# Drosophila melanogaster Trmt112 (Multifunctional methyltransferase subunit TRM112-like protein)

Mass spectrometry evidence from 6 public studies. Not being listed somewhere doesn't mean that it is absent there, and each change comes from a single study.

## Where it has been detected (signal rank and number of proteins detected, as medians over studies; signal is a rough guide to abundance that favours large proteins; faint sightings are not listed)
- S2 cells: rank 930 of 1400 (1 study)
- preblastoderm embryo extract: rank 1400 of 2500 (1 study)
- S2R+ cells: rank 2200 of 4200 (1 study)
- larva: rank 3000 of 5100 (2 studies, 2500 to 3500)
- prepupa: rank 4100 of 6900 (1 study)

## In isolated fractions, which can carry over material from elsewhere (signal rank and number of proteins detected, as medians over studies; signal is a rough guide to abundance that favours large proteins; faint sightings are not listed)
- L2-4 cells, cytoplasm: rank 710 of 3300 (1 study)
- L2-4 cells, membranes: rank 1100 of 3900 (1 study)